Title: Danio rerio atp2b1b – Calcium-transporting ATPase

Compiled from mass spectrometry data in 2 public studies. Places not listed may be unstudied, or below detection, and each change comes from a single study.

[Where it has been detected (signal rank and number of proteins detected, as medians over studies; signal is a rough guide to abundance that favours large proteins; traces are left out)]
  sperm; no. 850 of 4700 (1 study)
  eye; no. 1300 of 2700 (1 study)

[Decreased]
  whole eyes of adult zebrafish | bbs1 knockout vs wild type | 2.2× (n=4)